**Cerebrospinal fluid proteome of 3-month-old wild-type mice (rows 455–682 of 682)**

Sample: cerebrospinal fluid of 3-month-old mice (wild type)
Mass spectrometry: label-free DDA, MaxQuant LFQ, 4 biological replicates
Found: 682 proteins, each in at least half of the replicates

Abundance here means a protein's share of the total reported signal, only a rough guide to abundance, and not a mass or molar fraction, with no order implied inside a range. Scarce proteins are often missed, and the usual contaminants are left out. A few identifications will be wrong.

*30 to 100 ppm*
symbol,protein_id,description
Adam22,Q9R1V6,Disintegrin and metalloproteinase domain-containing protein 22
Arhgdia,Q99PT1,Rho GDP-dissociation inhibitor 1
Bpgm,P15327,Bisphosphoglycerate mutase
Ca1,P13634,Carbonic anhydrase 1
Cbln4,Q8BME9,Cerebellin-4
Cdh10,P70408,Cadherin-10
Cdh8,P97291,Cadherin-8
Colec12,Q8K4Q8,Collectin-12
Cspg4,Q8VHY0,Chondroitin sulfate proteoglycan 4
Ddr1,Q03146,Epithelial discoidin domain-containing receptor 1
Dld,O08749,"Dihydrolipoyl dehydrogenase, mitochondrial"
Epdr1,Q99M71,Mammalian ependymin-related protein 1
Ifi30,Q9ESY9,Gamma-interferon-inducible lysosomal thiol reductase
Nlgn1,Q99K10,Neuroligin-1
P01728,P01728,Immunoglobulin lambda variable 2
Pgam2,O70250,Phosphoglycerate mutase 2
Pglyrp1,O88593,Peptidoglycan recognition protein 1
Plbd2,Q3TCN2,Putative phospholipase B-like 2
Ptprk,P35822,Receptor-type tyrosine-protein phosphatase kappa
Sema6a,O35464,Semaphorin-6A
Spring1,Q8BTG6,SREBP regulating gene protein
Svep1,A2AVA0,"Sushi, von Willebrand factor type A, EGF and pentraxin domain-containing protein 1"
Tfrc,Q62351,Transferrin receptor protein 1
Tgoln1/Tgoln2,Q62313,Trans-Golgi network integral membrane protein 1

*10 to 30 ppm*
gene,protein_id,protein
Aco2,Q99KI0,"Aconitate hydratase, mitochondrial"
Acp2,P24638,Lysosomal acid phosphatase
Acyp1,P56376,Acylphosphatase-1
Adgrb1,Q3UHD1,Adhesion G protein-coupled receptor B1
Adgrl3,Q80TS3,Adhesion G protein-coupled receptor L3
Adh5,P28474,Alcohol dehydrogenase class-3
Adprh,P54923,ADP-ribosylhydrolase ARH1
Ak1,Q9R0Y5,Adenylate kinase isoenzyme 1
Akr1a1,Q9JII6,Aldo-keto reductase family 1 member A1
Alcam,Q61490,CD166 antigen
Aldh1a2,Q62148,Retinal dehydrogenase 2
Anxa2,P07356,Annexin A2
Art3,Q8R2G4,Ecto-ADP-ribosyltransferase 3
Asah2,Q9JHE3,Neutral ceramidase
Avp,P35455,Vasopressin-neurophysin 2-copeptin
B4galnt1,Q09200,"Beta-1,4 N-acetylgalactosaminyltransferase 1"
Bgn,P28653,Biglycan
C1s1/C1s2,Q8CG14,Complement C1s-1 subcomponent
C5,P06684,Complement C5
C8b,Q8BH35,Complement component C8 beta chain
Ca2,P00920,Carbonic anhydrase 2
Ca3,P16015,Carbonic anhydrase 3
Camk2b,P28652,Calcium/calmodulin-dependent protein kinase type II subunit beta
Cd109,Q8R422,CD109 antigen
Cd248,Q91V98,Endosialin
Cd83,O88324,CD83 antigen
Cdh1,P09803,Cadherin-1
Chst15,Q91XQ5,Carbohydrate sulfotransferase 15
Cltc,Q68FD5,Clathrin heavy chain 1
Cntnap2,Q9CPW0,Contactin-associated protein-like 2
Col6a1,Q04857,Collagen alpha-1(VI) chain
Ctbs,Q8R242,Di-N-acetylchitobiase
Ctsc,P97821,Dipeptidyl peptidase 1
Ctsh,P49935,Pro-cathepsin H
Dpysl2,O08553,Dihydropyrimidinase-related protein 2
Ecm2,Q5FW85,Extracellular matrix protein 2
Eef2,P58252,Elongation factor 2
Efnb2,P52800,Ephrin-B2
Epha7,Q61772,Ephrin type-A receptor 7
Fabp3,P11404,"Fatty acid-binding protein, heart"
Fabp5,Q05816,Fatty acid-binding protein 5
Fat2,Q5F226,Protocadherin Fat 2
Fcn1,O70165,Ficolin-1
Fstl5,Q8BFR2,Follistatin-related protein 5
Fuca1,Q99LJ1,Tissue alpha-L-fucosidase
Fxyd2,Q04646,Sodium/potassium-transporting ATPase subunit gamma
Gal,P47212,Galanin peptides
Galnt1,O08912,Polypeptide N-acetylgalactosaminyltransferase 1
Glul,P15105,Glutamine synthetase
Gnptg,Q6S5C2,N-acetylglucosamine-1-phosphotransferase subunit gamma
Golim4,Q8BXA1,Golgi integral membrane protein 4
Gpc5,Q8CAL5,Glypican-5
Gpr37l1,Q99JG2,G-protein coupled receptor 37-like 1
Grp,Q8R1I2,Gastrin-releasing peptide
Gstp1/Gstp2,P19157,Glutathione S-transferase P 1
Hamp,Q9EQ21,Hepcidin
Heph,Q9Z0Z4,Hephaestin
Hsp90aa1,P07901,Heat shock protein HSP 90-alpha
Igsf21,Q7TNR6,Immunoglobulin superfamily member 21
Jup,Q02257,Junction plakoglobin
Kiaa0319,Q5SZV5,Dyslexia-associated protein KIAA0319 homolog
Lama2,Q60675,Laminin subunit alpha-2
Lama4,P97927,Laminin subunit alpha-4
Ldlr,P35951,Low-density lipoprotein receptor
Lrtm2,Q8BGX3,Leucine-rich repeat and transmembrane domain-containing protein 2
Lypd1,Q8BLC3,Ly6/PLAUR domain-containing protein 1
Mag,P20917,Myelin-associated glycoprotein
Man2a1,P27046,Alpha-mannosidase 2
Manba,Q8K2I4,Beta-mannosidase
Marcks,P26645,Myristoylated alanine-rich C-kinase substrate
Mb,P04247,Myoglobin
Mdh2,P08249,"Malate dehydrogenase, mitochondrial"
Megf9,Q8BH27,Multiple epidermal growth factor-like domains protein 9
Mia3,Q8BI84,Transport and Golgi organization protein 1 homolog
Mmp17,Q9R0S3,Matrix metalloproteinase-17
Msln,Q61468,Mesothelin
Nlgn3,Q8BYM5,Neuroligin-3
Npepps,Q11011,Puromycin-sensitive aminopeptidase
Nptx2,O70340,Neuronal pentraxin-2
Ntrk2,P15209,BDNF/NT-3 growth factors receptor
Obp1a,Q9D3H2,Odorant-binding protein 1a
P01630,P01630,Ig kappa chain V-II region 7S34.1
P01631,P01631,Ig kappa chain V-II region 26-10
P01878,P01878,Ig alpha chain C region
Pcmt1,P23506,Protein-L-isoaspartate(D-aspartate) O-methyltransferase
Phpt1,Q9DAK9,14 kDa phosphohistidine phosphatase
Pomgnt1,Q91X88,"Protein O-linked-mannose beta-1,2-N-acetylglucosaminyltransferase 1"
Prkcsh,O08795,Glucosidase 2 subunit beta
Prrt2,E9PUL5,Proline-rich transmembrane protein 2
Ptprd,Q64487,Receptor-type tyrosine-protein phosphatase delta
Ptprs,B0V2N1,Receptor-type tyrosine-protein phosphatase S
Pygb,Q8CI94,"Glycogen phosphorylase, brain form"
Rab14,Q91V41,Ras-related protein Rab-14
Sdc4,O35988,Syndecan-4
Sema3a,O08665,Semaphorin-3A
Sema6b,O54951,Semaphorin-6B
Serpina10,Q8R121,Protein Z-dependent protease inhibitor
Serpina7,P61939,Thyroxine-binding globulin
Serpinb1a,Q9D154,Leukocyte elastase inhibitor A
Sgce,O70258,Epsilon-sarcoglycan
Sirpa,P97797,Tyrosine-protein phosphatase non-receptor type substrate 1
Slc12a2,P55012,Solute carrier family 12 member 2
Slc39a6,Q8C145,Zinc transporter ZIP6
Slc3a2,P10852,Amino acid transporter heavy chain SLC3A2
Slitrk4,Q810B8,SLIT and NTRK-like protein 4
Smpd1,Q04519,Sphingomyelin phosphodiesterase
Snca,O55042,Alpha-synuclein
St8sia1,Q64687,"Alpha-N-acetylneuraminide alpha-2,8-sialyltransferase"
St8sia5,P70126,"Alpha-2,8-sialyltransferase 8E"
Tafa2,Q7TPG7,Chemokine-like protein TAFA-2
Tagln2,Q9WVA4,Transgelin-2
Tgfb2,P27090,Transforming growth factor beta-2 proprotein
Tmem132e,Q6IEE6,Transmembrane protein 132E
Tppp3,Q9CRB6,Tubulin polymerization-promoting protein family member 3
Trem2,Q99NH8,Triggering receptor expressed on myeloid cells 2
Uba1,Q02053,Ubiquitin-like modifier-activating enzyme 1
Uchl1,Q9R0P9,Ubiquitin carboxyl-terminal hydrolase isozyme L1
Vcl,Q64727,Vinculin
Vcp,Q01853,Transitional endoplasmic reticulum ATPase
Vwf,Q8CIZ8,von Willebrand factor
Ywhah,P68510,14-3-3 protein eta

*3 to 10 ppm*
gene_name,protein_id,description
Abhd14a,Q922Q6,Protein ABHD14A
Acp1,Q9D358,Low molecular weight phosphotyrosine protein phosphatase
Acta1/Actc1/Acta2/…,P68134,"Actin, alpha skeletal muscle"
Adgrl1,Q80TR1,Adhesion G protein-coupled receptor L1
Arf1/Arf3/Arf2/…,P84078,ADP-ribosylation factor 1
Atox1,O08997,Copper transport protein ATOX1
Atp1b1,P14094,Sodium/potassium-transporting ATPase subunit beta-1
Bcam,Q9R069,Basal cell adhesion molecule
Bmp1,P98063,Bone morphogenetic protein 1
Bmp6,P20722,Bone morphogenetic protein 6
C8g,Q8VCG4,Complement component C8 gamma chain
Ccl19,O70460,C-C motif chemokine 19
Cd59a,O55186,CD59A glycoprotein
Cdh6,P97326,Cadherin-6
Cela1,Q91X79,Chymotrypsin-like elastase family member 1
Cntfr,O88507,Ciliary neurotrophic factor receptor subunit alpha
Col12a1,Q60847,Collagen alpha-1(XII) chain
Cpd,O89001,Carboxypeptidase D
Cpn1,Q9JJN5,Carboxypeptidase N catalytic chain
Dcc,P70211,Netrin receptor DCC
Efna1,P52793,Ephrin-A1
Ephb2,P54763,Ephrin type-B receptor 2
Erap1,Q9EQH2,Endoplasmic reticulum aminopeptidase 1
Fuca2,Q99KR8,Plasma alpha-L-fucosidase
Galnt13,Q8CF93,Polypeptide N-acetylgalactosaminyltransferase 13
Gdi2,Q61598,Rab GDP dissociation inhibitor beta
Golm1,Q91XA2,Golgi membrane protein 1
H4c1,P62806,Histone H4
Hk1,P17710,Hexokinase-1
Hspe1,Q64433,"10 kDa heat shock protein, mitochondrial"
Il18bp,Q9Z0M9,Interleukin-18-binding protein
Il6st,Q00560,Interleukin-6 receptor subunit beta
Kit,P05532,Mast/stem cell growth factor receptor Kit
Lypd6b,Q9D7F2,Ly6/PLAUR domain-containing protein 6B
Manf,Q9CXI5,Mesencephalic astrocyte-derived neurotrophic factor
Naga,Q9QWR8,Alpha-N-acetylgalactosaminidase
Ndst1,Q3UHN9,Bifunctional heparan sulfate N-deacetylase/N-sulfotransferase 1
Nenf,Q9CQ45,Neudesin
Nrp1,P97333,Neuropilin-1
P01638,P01638,Ig kappa chain V-V region L6
Pcyox1,Q9CQF9,Prenylcysteine oxidase 1
Pdia3,P27773,Protein disulfide-isomerase A3
Pdxp,P60487,Chronophin
Pla2g15,Q8VEB4,Lysosomal phospholipase A and acyltransferase
Plod3,Q9R0E1,Multifunctional procollagen lysine hydroxylase and glycosyltransferase LH3
Pnp,P23492,Purine nucleoside phosphorylase
Postn,Q62009,Periostin
Ppic,P30412,Peptidyl-prolyl cis-trans isomerase C
Ppp2r1a,Q76MZ3,Serine/threonine-protein phosphatase 2A 65 kDa regulatory subunit A alpha isoform
Prelp,Q9JK53,Prolargin
Qdpr,Q8BVI4,Dihydropteridine reductase
Rab7a,P51150,Ras-related protein Rab-7a
Ret,P35546,Proto-oncogene tyrosine-protein kinase receptor Ret
Rgmb,Q7TQ33,Repulsive guidance molecule B
Rplp2,P99027,Large ribosomal subunit protein P2
Sdcbp,O08992,Syntenin-1
Selenbp2/Selenbp1,Q63836,Selenium-binding protein 2
Serpinb6,Q60854,Serpin B6
Slc39a10,Q6P5F6,Zinc transporter ZIP10
Slitrk5,Q810B7,SLIT and NTRK-like protein 5
Smpdl3a,P70158,Cyclic GMP-AMP phosphodiesterase SMPDL3A
Sord,Q64442,Sorbitol dehydrogenase
Sort1,Q6PHU5,Sortilin
Sqstm1,Q64337,Sequestosome-1
Tmem132c,Q8CEF9,Transmembrane protein 132C
Tmem132d,Q76HP3,Transmembrane protein 132D
Tpm3,P21107,Tropomyosin alpha-3 chain
Txndc17,Q9CQM5,Thioredoxin domain-containing protein 17
Ywhaq,P68254,14-3-3 protein theta

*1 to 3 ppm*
gene,accession,protein
Adam9,Q61072,Disintegrin and metalloproteinase domain-containing protein 9
Capza2/Capza1,P47754,F-actin-capping protein subunit alpha-2
Clic1,Q9Z1Q5,Chloride intracellular channel protein 1
Clstn2,Q9ER65,Calsyntenin-2
Gmfb,Q9CQI3,Glia maturation factor beta
Hint1,P70349,Adenosine 5'-monophosphoramidase HINT1
Ltbp3,Q61810,Latent-transforming growth factor beta-binding protein 3
Mdga2,P60755,MAM domain-containing glycosylphosphatidylinositol anchor protein 2
P03977,P03977,Ig kappa chain V-III region 50S10.1
Rnh1,Q91VI7,Ribonuclease inhibitor
Sned1,Q70E20,"Sushi, nidogen and EGF-like domain-containing protein 1"
St3gal6,Q8VIB3,"Type 2 lactosamine alpha-2,3-sialyltransferase"
Taldo1,Q93092,Transaldolase
Vldlr,P98156,Very low-density lipoprotein receptor